CNNM4, Metal transporter in Gallus gallus

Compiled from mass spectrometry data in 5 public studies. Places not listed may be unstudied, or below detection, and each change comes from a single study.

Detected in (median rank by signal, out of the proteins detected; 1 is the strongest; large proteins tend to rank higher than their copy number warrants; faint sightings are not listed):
* liver | #320 of 5300 (1 study)
* DT40 cells | #1700 of 6100 (1 study)
* bursa of Fabricius (Gallus gallus with Reticuloendotheliosis virus) | #3200 of 5600 (1 study)
* midbrain | #3300 of 5800 (1 study)
* brain | #4300 of 6300 (1 study)